# HEL-S-67p Epididymis secretory sperm binding protein Li 67p, Homo sapiens

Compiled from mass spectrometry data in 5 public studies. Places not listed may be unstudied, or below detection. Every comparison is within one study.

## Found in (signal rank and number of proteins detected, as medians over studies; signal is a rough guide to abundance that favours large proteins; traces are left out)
* coronary artery smooth muscle cells | rank 210 of 3600 (2 studies, 200 to 220)
* hTERT-BJ-5ta fibroblasts | rank 340 of 2300 (1 study)
* mitral valve | rank 230 of 780 (1 study)
* liver microtissues | rank 390 of 1300 (1 study)